## Proteins washed from the surface of Ligula intestinalis plerocercoids taken from common bream (rows 1–125 of 3521)

Ligula intestinalis is a tapeworm whose plerocercoid larvae grow in the body cavity of cyprinid fish such as the common bream, Abramis brama. Larvae were removed from naturally infected wild bream and rinsed briefly in buffered saline with protease inhibitors. The rinse collects proteins released from or loosely bound to the parasite's outer tegument, which is the parasite's interface with the host. Proteins were matched against a combined database of cestode and leuciscid fish sequences, so many identifications carry the names of related species such as Dibothriocephalus latus, Schistocephalus solidus or minnow entries rather than the two study species.

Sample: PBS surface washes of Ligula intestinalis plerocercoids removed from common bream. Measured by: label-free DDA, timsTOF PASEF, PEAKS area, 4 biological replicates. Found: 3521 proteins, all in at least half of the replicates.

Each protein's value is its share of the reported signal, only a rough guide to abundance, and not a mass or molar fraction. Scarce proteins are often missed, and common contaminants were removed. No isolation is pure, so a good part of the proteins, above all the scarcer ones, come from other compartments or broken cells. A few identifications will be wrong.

| gene | protein id | description | matched species | abundance (ppm) | seen in |
| --- | --- | --- | --- | --- | --- |
| A0A6G9W0B3 | A0A6G9W0B3 | Serotransferrin | Leuciscus waleckii | 24000 | 4/4 |
| DILT_LOCUS3934 | A0A3P6TU25 | FERM domain-containing protein | Dibothriocephalus latus | 17000 | 4/4 |
| AK1 | A0AAN9HFM4 | Adenylate kinase isoenzyme 1 | Phoxinus phoxinus | 15000 | 4/4 |
| R3I93_014210 | A0AAN9CSE4 | Hcy-binding domain-containing protein | Phoxinus phoxinus | 10000 | 4/4 |
| R3I93_000089 | A0AAN9HH70 | Peptidase S1 domain-containing protein | Phoxinus phoxinus | 10000 | 4/4 |
| C6ZNM4 | C6ZNM4 | Fatty acid-binding protein H6 | Rutilus rutilus | 9300 | 4/4 |
| SSLN_LOCUS4603 | A0A0V0J3T0 | Phosphoglycerate kinase | Schistocephalus solidus | 9200 | 4/4 |
| DILT_LOCUS10548 | A0A3P7LSN4 | Phosphoglycerate kinase | Dibothriocephalus latus | 9100 | 4/4 |
| R3I93_009412 | A0AAN9D2Y0 | Glyceraldehyde-3-phosphate dehydrogenase | Phoxinus phoxinus | 8800 | 4/4 |
| R3I93_008890 | A0AAN9D419 | Triosephosphate isomerase | Phoxinus phoxinus | 8600 | 4/4 |
| R3I93_000014 | A0AAN9DLE9 | Histone H2B | Phoxinus phoxinus | 8200 | 4/4 |
| DILT_LOCUS19820 | A0A3P7Q2I4 | thioredoxin-dependent peroxiredoxin | Dibothriocephalus latus | 8200 | 4/4 |
| DILT_LOCUS6407 | A0A3P7NYF2 | ADF-H domain-containing protein | Dibothriocephalus latus | 8100 | 4/4 |
| R3I93_016060 | A0AAN9CL31 | Cytosolic fatty-acid binding proteins domain-containing protein | Phoxinus phoxinus | 7500 | 4/4 |
| DILT_LOCUS12370 | A0A3P7P891 | Enolase | Dibothriocephalus latus | 7100 | 4/4 |
| TR149287 | A0A0V0JAH9 | Peptidyl-prolyl cis-trans isomerase E | Schistocephalus solidus | 6600 | 3/4 |
| DILT_LOCUS10704 | A0A3P7LV24 | Phosphoglycerate mutase | Dibothriocephalus latus | 6600 | 4/4 |
| PGAM | A0A0X3PTC5 | Phosphoglycerate mutase | Schistocephalus solidus | 6400 | 4/4 |
| R3I93_014558 | A0AAN9CTD6 | Complement component C6 | Phoxinus phoxinus | 6300 | 4/4 |
| DILT_LOCUS4854 | A0A3P7LEJ8 | Nucleoside diphosphate kinase | Dibothriocephalus latus | 6100 | 4/4 |
| R3I93_015305 | A0AAN9CKR9 | Saxitoxin and tetrodotoxin-binding protein 1-like | Phoxinus phoxinus | 6100 | 4/4 |
| SSLN_LOCUS9137 | A0A183SY39 | Moesin/ezrin/radixin homolog 1 | Schistocephalus solidus | 5900 | 4/4 |
| MOEH | A0A0X3PGE2 | Moesin/ezrin/radixin homolog 1 | Schistocephalus solidus | 5700 | 4/4 |
| DILT_LOCUS14686 | A0A3P7Q1D6 | transketolase | Dibothriocephalus latus | 5500 | 4/4 |
| R3I93_010419 | A0AAN9H745 | Adenosylhomocysteinase | Phoxinus phoxinus | 5300 | 4/4 |
| DILT_LOCUS703 | A0A3P6PTU8 | LIM zinc-binding domain-containing protein | Dibothriocephalus latus | 4900 | 4/4 |
| TR103204 | A0A0X3NNH6 | 14-3-3 domain-containing protein | Schistocephalus solidus | 4900 | 4/4 |
| GAPDH | Q9NL56 | Glyceraldehyde-3-phosphate dehydrogenase | Spirometra erinaceieuropaei | 4700 | 4/4 |
| R3I93_022401 | A0AAN9GR49 | Annexin | Phoxinus phoxinus | 4500 | 4/4 |
| DILT_LOCUS721 | A0A3P6P8R9 | Uncharacterized protein | Dibothriocephalus latus | 4500 | 4/4 |
| DILT_LOCUS15458 | A0A3P7N0K6 | Lipocalin/cytosolic fatty-acid binding domain-containing protein | Dibothriocephalus latus | 4500 | 4/4 |
| DILT_LOCUS4579 | A0A3P7LFN4 | Adenylosuccinate synthetase | Dibothriocephalus latus | 4500 | 4/4 |
| R3I93_010010 | A0AAN9CZA4 | Gelsolin-like domain-containing protein | Phoxinus phoxinus | 4500 | 4/4 |
| DILT_LOCUS5677 | A0A3P7NW97 | Uncharacterized protein | Dibothriocephalus latus | 4300 | 4/4 |
| DILT_LOCUS13030 | A0A3P7M1V3 | Uncharacterized protein | Dibothriocephalus latus | 4200 | 4/4 |
| R3I93_009959 | A0AAN9H8V6 | Protein disulfide-isomerase | Phoxinus phoxinus | 4100 | 4/4 |
| R3I93_017107 | A0AAN9CJE0 | Serpin domain-containing protein | Phoxinus phoxinus | 4100 | 4/4 |
| DILT_LOCUS14434 | A0A3P7MLC8 | Uncharacterized protein | Dibothriocephalus latus | 4000 | 4/4 |
| R3I93_006982 | A0AAN9DA80 | Gelsolin-like domain-containing protein | Phoxinus phoxinus | 4000 | 4/4 |
| R3I93_013252 | A0AAN9H3M6 | Serpin domain-containing protein | Phoxinus phoxinus | 4000 | 4/4 |
| R3I93_021003 | A0AAN9C7K6 | Annexin | Phoxinus phoxinus | 4000 | 4/4 |
| R3I93_002081 | A0AAN9DIU4 | Enoyl reductase (ER) domain-containing protein | Phoxinus phoxinus | 3800 | 4/4 |
| R3I93_003515 | A0AAN9DLZ9 | NTR domain-containing protein | Phoxinus phoxinus | 3700 | 4/4 |
| DILT_LOCUS7058 | A0A3P7LH59 | Calponin-homology (CH) domain-containing protein | Dibothriocephalus latus | 3700 | 4/4 |
| DILT_LOCUS4680 | A0A3P7NH34 | SHSP domain-containing protein | Dibothriocephalus latus | 3700 | 4/4 |
| DILT_LOCUS8982 | A0A3P7M4E5 | glycogenin glucosyltransferase | Dibothriocephalus latus | 3600 | 4/4 |
| TR160226 | A0A0V0J3Z9 | Adenylosuccinate synthetase | Schistocephalus solidus | 3600 | 4/4 |
| DILT_LOCUS5623 | A0A3P7NN35 | Coronin | Dibothriocephalus latus | 3400 | 4/4 |
| DILT_LOCUS10290 | A0A3P7P0S2 | EF-hand domain-containing protein | Dibothriocephalus latus | 3400 | 4/4 |
| R3I93_005771 | A0AAN9D900 | Peroxiredoxin-2 | Phoxinus phoxinus | 3400 | 4/4 |
| R3I93_020675 | A0AAN9C9G8 | Inter-alpha-trypsin inhibitor heavy chain H3 | Phoxinus phoxinus | 3300 | 4/4 |
| SAHH | Q0PWS0 | S-adenosylhomocysteine hydrolase-like protein | Pimephales promelas | 3300 | 4/4 |
| R3I93_013599 | A0AAN9CQ11 | pancreatic elastase II | Phoxinus phoxinus | 3300 | 4/4 |
| TBG3PDH | A2A134 | glyceraldehyde-3-phosphate dehydrogenase (phosphorylating) | Pseudaspius brandtii | 3300 | 4/4 |
| DILT_LOCUS10341 | A0A3P7LMH4 | LIM zinc-binding domain-containing protein | Dibothriocephalus latus | 3200 | 4/4 |
| R3I93_003238 | A0AAN9DF97 | Apolipoprotein A-I | Phoxinus phoxinus | 3000 | 4/4 |
| SSLN_LOCUS12970 | A0A183T922 | 14_3_3 domain-containing protein | Schistocephalus solidus | 3000 | 4/4 |
| R3I93_015897 | A0AAN9GXS4 | Adenylyl cyclase-associated protein | Phoxinus phoxinus | 3000 | 4/4 |
| P05939 | P05939 | Parvalbumin beta | Squalius cephalus | 3000 | 4/4 |
| DILT_LOCUS13525 | A0A3P7M976 | glutathione transferase | Dibothriocephalus latus | 3000 | 4/4 |
| SSLN_LOCUS2695 | A0A3P7BV23 | Adenylosuccinate synthetase | Schistocephalus solidus | 2900 | 4/4 |
| TR123433 | A0A0V0J9I2 | Spectrin alpha chain | Schistocephalus solidus | 2800 | 4/4 |
| R3I93_022228 | A0AAN9C857 | Carboxypeptidase B | Phoxinus phoxinus | 2800 | 4/4 |
| R3I93_008290 | A0AAN9D6M0 | DNA-(apurinic or apyrimidinic site) lyase | Phoxinus phoxinus | 2800 | 4/4 |
| SSLN_LOCUS7344 | A0A3P7C682 | glycogenin glucosyltransferase | Schistocephalus solidus | 2800 | 4/4 |
| DILT_LOCUS6038 | A0A3P7LE97 | Spectrin alpha chain | Dibothriocephalus latus | 2700 | 4/4 |
| DILT_LOCUS4950 | A0A3P7NI57 | Dynein light chain | Dibothriocephalus latus | 2700 | 4/4 |
| DILT_LOCUS3145 | A0A3P6TNQ5 | Glucose-6-phosphate isomerase | Dibothriocephalus latus | 2700 | 4/4 |
| R3I93_011982 | A0AAN9CV99 | SMB domain-containing protein | Phoxinus phoxinus | 2700 | 4/4 |
| SSLN_LOCUS5175 | A0A183SLS7 | Spectrin alpha chain | Schistocephalus solidus | 2600 | 4/4 |
| R3I93_006796 | A0AAN9DC63 | Vitamin K-dependent protein C | Phoxinus phoxinus | 2600 | 4/4 |
| R3I93_003174 | A0AAN9DFC5 | Fructose-1,6-bisphosphatase 1 | Phoxinus phoxinus | 2600 | 4/4 |
| R3I93_011622 | A0AAN9CW54 | Leucine-rich alpha-2-glycoprotein | Phoxinus phoxinus | 2500 | 4/4 |
| R3I93_021468 | A0AAN9GUW4 | Protein AMBP | Phoxinus phoxinus | 2500 | 4/4 |
| R3I93_006420 | A0AAN9DAD7 | Protein disulfide-isomerase | Phoxinus phoxinus | 2500 | 4/4 |
| TTAC_LOCUS3820 | A0A0R3WSU2 | Actin | Hydatigena taeniaeformis | 2500 | 4/4 |
| MDHC | A0A0X3NNQ4 | Malate dehydrogenase, cytoplasmic | Schistocephalus solidus | 2500 | 4/4 |
| CADF | A0A0X3P556 | Cofilin/actin-depolymerizing factor homolog | Schistocephalus solidus | 2400 | 4/4 |
| SSLN_LOCUS4120 | A0A183SIS2 | Heat shock protein | Schistocephalus solidus | 2400 | 4/4 |
| R3I93_007189 | A0AAN9D6J9 | 40S ribosomal protein S8 | Phoxinus phoxinus | 2400 | 4/4 |
| DILT_LOCUS11980 | A0A3P7P707 | 14-3-3 domain-containing protein | Dibothriocephalus latus | 2400 | 4/4 |
| P40 | A0A0X3NX83 | Major egg antigen | Schistocephalus solidus | 2400 | 4/4 |
| GST29 | A0A0X3PMP8 | glutathione transferase | Schistocephalus solidus | 2300 | 4/4 |
| R3I93_008105 | A0AAN9H988 | Cathepsin D | Phoxinus phoxinus | 2300 | 4/4 |
| A0A068L9U2 | A0A068L9U2 | Steroid hormone binding globulin | Rutilus rutilus | 2300 | 4/4 |
| DILT_LOCUS11890 | A0A3P7P6R2 | Regulator of microtubule dynamics protein 1 | Dibothriocephalus latus | 2300 | 4/4 |
| R3I93_007863 | A0AAN9H6N0 | Glucose-6-phosphate isomerase | Phoxinus phoxinus | 2300 | 4/4 |
| DILT_LOCUS7772 | A0A3P7M0T6 | Uncharacterized protein | Dibothriocephalus latus | 2300 | 4/4 |
| DILT_LOCUS1446 | A0A3P6Q7X2 | glycogenin glucosyltransferase | Dibothriocephalus latus | 2200 | 4/4 |
| MCOS_LOCUS4732 | A0A0R3UCT3 | Actin | Mesocestoides corti | 2200 | 4/4 |
| DILT_LOCUS6270 | A0A3P7NMB4 | Adenylate kinase | Dibothriocephalus latus | 2200 | 4/4 |
| HDID_LOCUS623 | A0A0R3S8W0 | Clathrin heavy chain | Hymenolepis diminuta | 2200 | 2/4 |
| WMSIL1_LOCUS12269 | A0A564Z4A3 | Clathrin heavy chain | Hymenolepis diminuta | 2200 | 2/4 |
| DILT_LOCUS6339 | A0A3P7LKY3 | Alpha-1,4 glucan phosphorylase | Dibothriocephalus latus | 2100 | 4/4 |
| B7T9J4 | B7T9J4 | Betaine-homocysteine methyltransferase | Pimephales promelas | 2000 | 4/4 |
| R3I93_002582 | A0AAN9DI58 | 60S acidic ribosomal protein P0 | Phoxinus phoxinus | 2000 | 4/4 |
| R3I93_008035 | A0AAN9H961 | Large ribosomal subunit protein uL4 C-terminal domain-containing protein | Phoxinus phoxinus | 1900 | 4/4 |
| R3I93_019630 | A0AAN9CCM7 | L-lactate dehydrogenase | Phoxinus phoxinus | 1900 | 4/4 |
| R3I93_002541 | A0AAN9HE65 | 78 kDa glucose-regulated protein | Phoxinus phoxinus | 1900 | 4/4 |
| R3I93_001942 | A0AAN9HGQ9 | Large ribosomal subunit protein uL3 | Phoxinus phoxinus | 1900 | 4/4 |
| DILT_LOCUS11447 | A0A3P7PC87 | S-methyl-5'-thioadenosine phosphorylase | Dibothriocephalus latus | 1900 | 4/4 |
| DILT_LOCUS5180 | A0A3P7NIX1 | Arrestin-like N-terminal domain-containing protein | Dibothriocephalus latus | 1900 | 4/4 |
| R3I93_022247 | A0AAN9C6Q9 | Tubulin beta chain | Phoxinus phoxinus | 1900 | 3/4 |
| R3I93_012968 | A0AAN9CSY3 | Enoyl reductase (ER) domain-containing protein | Phoxinus phoxinus | 1900 | 4/4 |
| R3I93_018864 | A0AAN9CD56 | 6-phosphogluconate dehydrogenase, decarboxylating | Phoxinus phoxinus | 1900 | 4/4 |
| R3I93_012914 | A0AAN9H261 | trypsin | Phoxinus phoxinus | 1800 | 3/4 |
| R3I93_015834 | A0AAN9CNX4 | Fibrinogen C-terminal domain-containing protein | Phoxinus phoxinus | 1800 | 4/4 |
| DILT_LOCUS6279 | A0A3P7LKS8 | Calponin-homology (CH) domain-containing protein | Dibothriocephalus latus | 1800 | 3/4 |
| R3I93_002201 | A0AAN9DKF2 | Heme-binding protein 2 | Phoxinus phoxinus | 1800 | 4/4 |
| R3I93_011482 | A0AAN9CVL6 | 40S ribosomal protein S7 | Phoxinus phoxinus | 1800 | 4/4 |
| R3I93_003143 | A0AAN9DIH0 | 60S ribosomal protein L7a | Phoxinus phoxinus | 1700 | 4/4 |
| MYPH | A0A0X3NLR9 | Transgelin | Schistocephalus solidus | 1700 | 4/4 |
| DILT_LOCUS6456 | A0A3P7KZL3 | Fibrillar collagen NC1 domain-containing protein | Dibothriocephalus latus | 1700 | 4/4 |
| SSLN_LOCUS7790 | A0A183SU92 | Four and a half LIM domains protein 3 | Schistocephalus solidus | 1700 | 4/4 |
| R3I93_009281 | A0AAN9H8G3 | Methanethiol oxidase | Phoxinus phoxinus | 1700 | 4/4 |
| R3I93_020542 | A0AAN9CC66 | ATP synthase subunit beta | Phoxinus phoxinus | 1700 | 4/4 |
| RPS3A | A0AAN9D8F4 | Small ribosomal subunit protein eS1 | Phoxinus phoxinus | 1700 | 4/4 |
| R3I93_011753 | A0AAN9D0G9 | Peroxiredoxin-6 | Phoxinus phoxinus | 1700 | 4/4 |
| DILT_LOCUS5058 | A0A3P7LBK7 | Dynein light chain | Dibothriocephalus latus | 1700 | 4/4 |
| DILT_LOCUS4868 | A0A3P7LB14 | Uncharacterized protein | Dibothriocephalus latus | 1600 | 4/4 |
| DILT_LOCUS16961 | A0A3P7NKP4 | Enolase | Dibothriocephalus latus | 1600 | 4/4 |
| R3I93_005655 | A0AAN9HAH6 | Complement C3 | Phoxinus phoxinus | 1600 | 4/4 |
| SSLN_LOCUS6185 | A0A183SPN7 | Profilin | Schistocephalus solidus | 1600 | 4/4 |
| R3I93_019318 | A0AAN9CA03 | Nicotinamide phosphoribosyltransferase | Phoxinus phoxinus | 1600 | 4/4 |
| DILT_LOCUS13602 | A0A3P7MD31 | EF-hand domain-containing protein | Dibothriocephalus latus | 1600 | 4/4 |

Host-derived plasma proteins rank near the top, including serotransferrin, complement component C6, inter-alpha-trypsin inhibitor heavy chain H3 and serpins, reflecting body-cavity fluid that adheres to or binds the worm surface. Parasite-matched entries among the most abundant include glycolytic enzymes (phosphoglycerate kinase, enolase, phosphoglycerate mutase), a moesin/ezrin/radixin homolog and a FERM domain protein, consistent with the cytoplasmic and membrane-cytoskeleton content of the tegument. Because the wash is a short rinse, it can include proteins leaked from damaged tegumental cells as well as true secretions. Values are each protein's share of the total wash intensity, not absolute amounts.